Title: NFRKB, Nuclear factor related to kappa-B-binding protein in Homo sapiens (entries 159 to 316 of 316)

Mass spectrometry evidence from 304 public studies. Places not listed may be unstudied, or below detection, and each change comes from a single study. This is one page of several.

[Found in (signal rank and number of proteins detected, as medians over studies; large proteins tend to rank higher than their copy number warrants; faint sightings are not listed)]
• DAOY cells  rank 4400 of 7000 (1 study)
• COR-L24 cells  rank 4900 of 8500 (1 study)
• Ishikawa cells  rank 4400 of 6800 (1 study)
• SW480 cells  rank 4500 of 6900 (5 studies, 3500 to 5300)
• skin tumor  rank 4300 of 6500 (1 study)
• HUVEC  rank 5100 of 8900 (2 studies, 4100 to 6100)
• germinal vesicle oocytes  rank 4200 of 6000 (1 study)
• MCF10A cells  rank 4500 of 6800 (4 studies, 3100 to 5100)
• MIA PaCa-2 cells  rank 5000 of 8600 (1 study)
• U1 cells (Homo sapiens with Human immunodeficiency virus 1)  rank 4400 of 6400 (1 study)
• KG-1 cells  rank 4200 of 6000 (1 study)
• A549 cells  rank 4900 of 8100 (6 studies, 3300 to 6000)
• Merkel cell carcinoma xenograft tumor (Homo sapiens with Mus musculus)  rank 5700 of 11000 (1 study)
• HFFF2 cells (Homo sapiens with Human betaherpesvirus 5)  rank 4500 of 6800 (1 study)
• fibroblasts  rank 4700 of 7200 (2 studies, 4100 to 5200)
• kidney tubular epithelial cells  rank 5300 of 9200 (1 study)
• pancreatic cancer cells  rank 4400 of 6300 (1 study)
• LS1034 cells  rank 4900 of 7900 (1 study)
• HMC3 cells  rank 5000 of 8100 (2 studies, 4500 to 5500)
• LM2 cells  rank 4700 of 7100 (1 study)
• synovial membrane  rank 4700 of 7000 (1 study)
• LNCaP cells  rank 5300 of 8800 (1 study)
• U2OS cells  rank 5100 of 8000 (5 studies, 2600 to 5800)
• liver metastasis  rank 4800 of 7000 (1 study)
• SW620 cells  rank 4900 of 7300 (2 studies, 4500 to 5300)
• KM12C cells  rank 4700 of 6800 (1 study)
• HMy2.C1R cells  rank 5100 of 7700 (1 study)
• medulloblastoma  rank 5300 of 8200 (1 study)
• ARPE-19 cells  rank 5300 of 8300 (1 study)
• DLD-1 cells  rank 5500 of 8900 (3 studies, 1800 to 5900)
• medulloblastoma tumor  rank 5300 of 8300 (1 study)
• PANC-1 cells  rank 5400 of 8200 (2 studies, 5200 to 5600)
• PC-3 cells  rank 5200 of 7600 (3 studies, 4800 to 5900)
• iPSC-derived macrophages  rank 5800 of 9100 (1 study)
• lung  rank 6000 of 9800 (2 studies, 5900 to 6000)
• NCI-H660 cells  rank 5900 of 9500 (1 study)
• PSN1 cells  rank 5800 of 8900 (1 study)
• SK-MEL-147 cells  rank 5600 of 8000 (1 study)
• SW1463 cells  rank 5800 of 8600 (1 study)

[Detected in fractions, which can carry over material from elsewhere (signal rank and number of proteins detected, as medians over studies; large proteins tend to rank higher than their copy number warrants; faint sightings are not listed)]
• RPE1 cells, chromatin  rank 640 of 4600 (1 study)
• HEK293 cells, chromatin  rank 980 of 4500 (1 study)
• Huh7 cells, nucleus  rank 1100 of 4200 (1 study)

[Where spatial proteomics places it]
• nucleus  NCI-H1568 cells, NCI-H727 cells, HEK293 cells, iNeurons
• high-density nucleosol, including ribosome  MCF7 cells, U251 cells

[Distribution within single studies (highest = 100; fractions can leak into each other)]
• KG-1a cells 100, HEL92.1.7 cells 41, THP-1 cells 38, MM6 cells 38, down to ML-2 cells 15
• HEK293T cells 100, HCT116 cells 68, U2OS cells 56, RPE1 cells 55
• HPAC cells 100, AsPC-1 cells 44, PANC-1 cells 35, Panc 10.05 cells 31, down to SW1990 cells 18
• fractions of neural stem cells: nucleus 100, whole 53, cytosol 45
• fractions of HEK293T cells: SEC61b-positive ER membrane vesicles 100, microsomes 41, whole 24

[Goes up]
• E326K GCase overexpression vs empty vector, in human Flp-In T-REx HEK293 cells inducibly expressing V5-FLAG-tagged GCase or empty vector: 1.4× (n=2)
• L444P GCase overexpression vs empty vector, in human Flp-In T-REx HEK293 cells inducibly expressing V5-FLAG-tagged GCase or empty vector: 1.4× (n=2)
• HCMV infection (72 h) vs mock, in wild-type cells, in human HFF-1 foreskin fibroblasts: 1.6× (n=4)
• iPSC 201B7 vs parental dermal fibroblasts, in human induced pluripotent stem cells 201B7 vs human dermal fibroblasts HDF1388 in culture: 5.3× (n=3)
• passage 0 vs day 17 of differentiation, in human induced pluripotent stem cells differentiated into keratinocytes in culture: 1.7× (n=5)
• 500 nM decitabine vs untreated, in human SKOV3-IP1 ovarian cancer cells: 1.8× (n=3)

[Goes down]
• PeS-9 (4 µM, 48 h) vs DMSO vehicle, in human 22Rv1 prostate cancer cells: 1.8× (n=3)
• CR-1-31-B (10 nM, 36 h) vs DMSO, in BRAF-inhibitor-resistant human A375R melanoma cells selected with PLX4032: 1.6× (n=4)
• bleomycin (60 ug/mL, 72 h) vs DMSO control, in human A549 lung adenocarcinoma cells: 1.7× (n=5)
• EBV infection (4 days) vs uninfected, in primary B cells isolated from human peripheral blood and cultured: 1.5× (n=3)
• EBV infection (7 days) vs uninfected, in primary B cells isolated from human peripheral blood and cultured: 1.6× (n=3)
• EBV infection (14 days) vs uninfected, in primary B cells isolated from human peripheral blood and cultured: 1.7× (n=3)
• EBV infection (28 days) vs uninfected, in primary B cells isolated from human peripheral blood and cultured: 1.6× (n=3)
• cortical organoids (IDMA medium) vs undifferentiated iPSCs, in 10-week cortical organoids differentiated from human induced pluripotent stem cells vs human induced pluripotent stem cells (UCLiOO017-A-1 line): 13× (n=3)
• 5 µM FRB44 vs untreated, in patient-derived GNS166 glioma stem cells cultured as adherent neural stem cell cultures: 2.5× (n=4)
• cycloheximide (100 µg/ml, 24 h) vs DMSO, in human HEK293 cells: 1.3× (n=3)
• NDUFAF4 knockout vs wild type, in human HEK293T cells: 2.1× (n=3)
• NDUFB10 knockout vs wild type, in human HEK293T cells: quantified only in wild type (n=3)
• MG132 (from 2 h after infection) vs no MG132, in vaccinia virus infection at 12 h, in human HFFF-TERT fibroblasts: 1.3× (n=3)
• replicative senescent vs proliferative, in NP-40-insoluble fraction of human IMR90 lung fibroblasts: 1.5× (n=4)
• DMAG-17 (3 days) vs untreated, in proliferative early-passage human IMR90 lung fibroblasts: 1.6× (n=3)
• Ngn2-induced neurons (18 days) vs hiPSCs, in human hiPSC-derived Ngn2-induced neurons vs human hiPSCs: 1.9× (n=2)
• day 2 vs day 0 of neuronal differentiation, in H9 human embryonic stem cells differentiating into induced neurons by NGN2 induction: 1.3× (n=2)
• day 8 vs day 0 of neuronal differentiation, in H9 human embryonic stem cells differentiating into induced neurons by NGN2 induction: 1.4× (n=2)
• day 10 vs day 0 of neuronal differentiation, in H9 human embryonic stem cells differentiating into induced neurons by NGN2 induction: 1.5× (n=2)
• day 12 vs day 0 of neuronal differentiation, in H9 human embryonic stem cells differentiating into induced neurons by NGN2 induction: 1.4× (n=2)
• day 7 of neuronal induction vs undifferentiated iPSCs, in human iPSC-derived cells carrying doxycycline-inducible NGN2, cultured feeder-free: 2.2× (n=3)
• day 14 of neuronal induction vs undifferentiated iPSCs, in human iPSC-derived cells carrying doxycycline-inducible NGN2, cultured feeder-free: 2.1× (n=3)
• iPSC-derived endothelial cells (day 21) vs undifferentiated iPSCs, in human iPSC-derived endothelial cells vs human induced pluripotent stem cells: 4× (n=3)
• day 17 of differentiation vs day 0, in human induced pluripotent stem cells differentiated into keratinocytes in culture: 2.1× (n=5)
• day 13 of differentiation vs day 0 iPSCs, in human Ff-I01 iPSCs differentiated into hepatocyte-like cells in 2D culture: 1.4× (n=3)
• day 21 of differentiation vs day 0 iPSCs, in human Ff-I01 iPSCs differentiated into hepatocyte-like cells in 2D culture: 1.7× (n=3)
• heat shock (0 h recovery) vs mock shock, in NP-40-soluble proteins of human K562 cells: 2× (n=3)
• heat shock (2 h recovery) vs mock shock, in NP-40-soluble proteins of human K562 cells: 1.6× (n=3)
• LNCaP prostate cancer cells vs benign RWPE-1 cells, both in MEM, in human LNCaP prostate cancer cells vs human RWPE-1 benign prostate epithelial cells: 1.7× (n=3)
• co-culture with neural progenitor cells vs spheroids alone, in human MCF-7 breast cancer cells FACS-sorted from 3D spheroids: 1.4× (n=4)
• STARD7 shRNA knockdown vs control shRNA, in human MCF7 breast cancer cells: 1.7× (n=3)
• day 3 vs day 0 of neuronal induction, 2D culture, in human ReNcell neural stem cells differentiated into neurons: 1.6× (n=2)
• day 8 vs day 0 of neuronal induction, 2D culture, in human ReNcell neural stem cells differentiated into neurons: 2× (n=2)
• day 18 vs day 0 of neuronal induction, 2D culture, in human ReNcell neural stem cells differentiated into neurons: 2.4× (n=2)
• differentiation for 10 days vs undifferentiated, wild type, in human SH-SY5Y neuroblastoma cells: 1.8× (n=3)
• Semliki Forest virus infection vs mock, in human THP-1 cells: 1.7× (n=4)
• aging vs control, in human WI-38 fibroblast cells: 2.7×

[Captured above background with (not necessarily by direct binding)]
• ARNTL pull-down vs IgG, enzalutamide-resistant 42D cells, in RIME pull-downs from human 42D enzalutamide-resistant prostate cancer cells: quantified only in ARNTL 42D (n=4)
• N-terminal miniTurbo-SOX10 pull-down vs NLS-miniTurbo control, in streptavidin pull-downs of biotinylated proteins from human A375 melanoma cells expressing miniTurbo-tagged SOX10 vs streptavidin pull-downs of biotinylated proteins from human A375 melanoma cells expressing nuclear-localized miniTurbo: quantified only in mT-SOX10 (n=3)
• BRD9-TurboID vs mCherry-TurboID control, in streptavidin pull-downs of biotinylated proteins from human A549 cells expressing BRD9-TurboID vs streptavidin pull-downs of biotinylated proteins from human A549 cells expressing mCherry-TurboID: 6.8× (n=3)
• BirA*-TLK1 pull-down vs BirA* alone, in streptavidin pull-downs of biotinylated proteins from human AD-293 cells transiently expressing BirA* fusions, grown with biotin: quantified only in TLK1 bait (n=3)
• PU.1-BirA vs NLS-BirA, in BirA fusion streptavidin pull-downs from human CTV-1 cells: 4× (n=3)
• PU.1 ΔQ-BirA vs NLS-BirA, in BirA fusion streptavidin pull-downs from human CTV-1 cells: 3.2× (n=3)
• guanidine-extracted ECM-enriched fraction vs tissue lysis buffer soluble fraction, in engineered vascular tissues (fibrin-based 3D hydrogels) from primary human aortic smooth muscle cells, deglycosylated: 5.2× (n=7)
• PIH1D1 BioID vs EGFP BioID, with FBS, in streptavidin pull-downs of BioID-labelled proteins from human Flp-In T-REx 293 cells: 2.6× (n=3)
• PIH1D1 BioID vs EGFP BioID, starvation, in streptavidin pull-downs of BioID-labelled proteins from human Flp-In T-REx 293 cells: 3× (n=3)
• BirA*-CAPAM pull-down vs NLS-BirA*, in streptavidin BioID pull-downs from human HEK293 T-REx Flp-In cells: 2.2× (n=3)
• METTL3-BirA* (C-terminal) pull-down vs BirA* alone, in streptavidin BioID pull-downs from human HEK293 T-REx Flp-In cells: 2.3× (n=4)
• METTL3-BirA* (C-terminal) pull-down vs NLS-BirA*, in streptavidin BioID pull-downs from human HEK293 T-REx Flp-In cells: 2.4× (n=4)
• IQGAP3 promoter region 2 DNA pull-down vs control pull-down, in biotinylated DNA pull-downs from nuclear extracts of human glioblastoma stem cells: 6× (n=2)
• anti-FLAG (FLAG-TCF7L1) pull-down vs IgG control, in chromatin immunoprecipitates from doxycycline-induced human H9-TCF7L1 embryonic stem cells: 38× (n=3)
• TurboID-PARP7 pull-down vs parental cells without TurboID, in streptavidin pull-downs of biotinylated proteins from human HAP1 cells: quantified only in TurboID-PARP7 (n=3)
• TurboID-TTC5 pull-down vs untagged cells, both DMSO, in streptavidin pull-downs of biotinylated proteins from human Flp-In T-REx HEK293 cells: 2× (n=2)
• BirA*Flag-tLT330 pull-down vs BirA*Flag alone, in streptavidin pull-downs from human HEK293 cells: 12× (n=3)
• tLT330-BirA*Flag pull-down vs BirA*Flag alone, in streptavidin pull-downs from human HEK293 cells: 6× (n=3)
• GlcNAz labeling vs no GlcNAz, in GlcNAz click-chemistry pull-downs from human HEK293T cells: 15× (n=3)
• TRMT112-BirA* pull-down vs BirA* alone, in BioID streptavidin pull-downs from human HEK293T cells: 4.6× (n=5)
• TRMT112-BirA* pull-down vs eGFP-BirA*, in BioID streptavidin pull-downs from human HEK293T cells: 7.1× (n=5)
• MAFG miniTurbo pull-down (DMSO) vs NLS-miniTurbo control, in streptavidin pull-downs of biotinylated proteins from human HEK293T cells expressing miniTurbo fusions: 73× (n=2)
• ZNF746 miniTurbo pull-down (DMSO) vs NLS-miniTurbo control, in streptavidin pull-downs of biotinylated proteins from human HEK293T cells expressing miniTurbo fusions: quantified only in ZNF746 DMSO (n=3)
• VPS72 antibody IP vs GFP antibody IP, in native mononucleosome chromatin immunoprecipitates from human HEK293T cells: 7.6× (n=2)
• NUDT5-3xFlag pull-down vs untagged control pull-down, in anti-FLAG pull-downs from human HEK293T cells: 2.9× (n=3, technical repeats)
• NUDT5 Y74F-3xFlag pull-down vs untagged control pull-down, in anti-FLAG pull-downs from human HEK293T cells: 4.3× (n=3, technical repeats)
• ARNTL pull-down vs IgG, cells in FBS, in RIME pull-downs from human LNCaP prostate cancer cells: quantified only in ARNTL FBS (n=4)
• ARNTL pull-down vs IgG, cells treated with enzalutamide for 48 h, in RIME pull-downs from human LNCaP prostate cancer cells: quantified only in ARNTL enzalutamide (n=4)
• myc-BioID2-MAF long isoform pull-down vs myc-BioID2 alone, in streptavidin pull-downs of biotinylated proteins from human MCF7 cells: 10× (n=2)
• myc-BioID2-MAF short isoform pull-down vs myc-BioID2 alone, in streptavidin pull-downs of biotinylated proteins from human MCF7 cells: 10× (n=2)
• IRF9-TurboID vs TurboID-GFP, both with IFN-α2 for 20 min, in streptavidin pull-downs of biotinylated proteins from human MRC-5/hTERT lung fibroblasts expressing TurboID fusions: quantified only in IRF9 20 min (n=3)
• IRF9-TurboID vs TurboID-GFP, both with IFN-α2 for 120 min, in streptavidin pull-downs of biotinylated proteins from human MRC-5/hTERT lung fibroblasts expressing TurboID fusions: quantified only in IRF9 120 min (n=3)
• CXXC1 pull-down vs IgG control, in anti-IgG, anti-CXXC1 and anti-SETD1 immunoprecipitations from human multiple myeloma cells: quantified only in CXXC1 IP (n=4)
• C/EBPα p42-BirA vs BirA alone, in neutravidin pull-downs of biotinylated proteins from human NB4 cells expressing BirA ligase: 16× (n=8)
• C/EBPα p30-BirA vs BirA alone, in neutravidin pull-downs of biotinylated proteins from human NB4 cells expressing BirA ligase: 5.9× (n=4)
• anti-CDK8 pull-down vs control IgG, in immunoprecipitates from human TEX cells: quantified only in CDK8 DMSO (n=3)
• TurboID-PML wild type vs TurboID alone, in streptavidin pull-downs from human U2OS cell lines stably expressing TurboID constructs: quantified only in PML WT (n=3)
• TurboID-PML 3MAS mutant vs TurboID alone, in streptavidin pull-downs from human U2OS cell lines stably expressing TurboID constructs: quantified only in PML 3MAS (n=3)
• anti-SUMO2/3 IP vs control IgG IP, in wild-type cells, in immunoprecipitates from human U2OS cells: quantified only in WT SUMO2/3 IP (n=3)
• anti-SUMO2/3 IP vs control IgG IP, in SENP3 knockout cells, in immunoprecipitates from human U2OS cells: quantified only in KO SUMO2/3 IP (n=3)

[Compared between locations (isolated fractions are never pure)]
• nucleus vs cytosol, resting cells, in Homo sapiens CD4+ T cells: 6.4× higher (n=3)
• nuclear vs cytoplasmic fraction, mock-infected, in Homo sapiens foreskin fibroblasts: 2.5× higher (n=3)
• HCT116 vs HCT15 cells, both with BSA vehicle, in Homo sapiens: 1.6× lower (n=6)
• nuclear fraction vs cytoplasmic fraction, in Homo sapiens HEK293F cells: quantified only in nucleus input (n=4)
• microsomes vs cell lysate, in human HEK293T cells expressing cleavable epitope-tagged SEC61b: 1.6× higher (n=3)
• nucleus vs whole cell input, in human neural stem cells: 1.8× higher (n=4)
• nucleus vs cytosol, in human neural stem cells: 2.2× higher (n=4)

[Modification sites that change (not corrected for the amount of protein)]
• K1083 acetylation (Q6P4R8): KANSL2 overexpression vs empty-vector control, in human NCI-H929 multiple myeloma cells: 1.8× lower (n=4)
• S1022 phosphorylation (Q6P4R8): 10% serum (10 min) vs untreated, in human HaCaT cells: 1.6× lower (n=4)
• S1291 phosphorylation (Q6P4R8): DYRK1B-SFB overexpression (doxycycline, 36 h) vs DYRK1B control line, in human RPE1 epithelial cells: 1.3× lower (n=2)
• S1291 phosphorylation (Q6P4R8): SCF (30 min) vs untreated, in human skin-derived mast cells cultured from skin: 1.8× lower (n=3)
• S1291 phosphorylation (Q6P4R8): SCF (30 min) vs untreated, in human skin-derived mast cells cultured from foreskin tissue: 1.8× lower (n=3)
• S226 phosphorylation (Q6P4R8): MRTX1257 (24 h) vs DMSO, in human NCI-H358 lung cancer cells: 1.4× higher (n=4)
• S226 phosphorylation (Q6P4R8): 4 days vs 0 min of differentiation, in human pluripotent stem cells differentiating into cerebral organoids: 1.4× higher (n=4)
• S226 phosphorylation (Q6P4R8): 8 days vs 0 min of differentiation, in human pluripotent stem cells differentiating into cerebral organoids: 1.4× higher (n=4)
• S228 phosphorylation (Q6P4R8): vvDD-IL2 vaccinia virus infection vs mock, in human PANC-1 pancreatic carcinoma cells: 1.4× higher (n=4)
• S228 phosphorylation (Q6P4R8): 10 µM ALGERNON (72 h) vs untreated, in human U251 glioblastoma cells: 1.7× lower (n=4)
• S298 phosphorylation (Q6P4R8): 10% serum (10 min) vs untreated, in human HaCaT cells: 2.4× higher (n=4)
• S298 phosphorylation (Q6P4R8): glucagon vs vehicle, in human hepatocellular carcinoma cells, phosphopeptide-enriched: 30× higher (n=4)
• S298 phosphorylation (Q6P4R8): 10% serum (10 min) vs untreated, in human MIA PaCa-2 cells: 2.6× higher (n=4)
• S298 phosphorylation (Q6P4R8): DYRK1A(WT)-SFB overexpression vs parental, in human RPE-1 retinal pigment epithelial cells: 1.5× lower (n=4)
• S298 phosphorylation (Q6P4R8): kinase-dead DYRK1A(K188R)-SFB vs wild-type DYRK1A-SFB overexpression, in human RPE-1 retinal pigment epithelial cells: 1.6× higher (n=4)
• S494 phosphorylation (Q6P4R8): HBSS starvation (1 h) vs fed DMEM, in human A549 cells: 1.7× higher (n=6)
• S494 phosphorylation (Q6P4R8): vvDD-IL2 vaccinia virus infection vs mock, in human PANC-1 pancreatic carcinoma cells: 1.6× higher (n=4)
• T1288 phosphorylation (Q6P4R8): vvDD-IL2 vaccinia virus infection vs mock, in human PANC-1 pancreatic carcinoma cells: 1.3× lower (n=4)
• T499 phosphorylation (Q6P4R8): kinase-dead DYRK1A(K188R)-SFB vs wild-type DYRK1A-SFB overexpression, in human RPE-1 retinal pigment epithelial cells: 1.5× lower (n=4)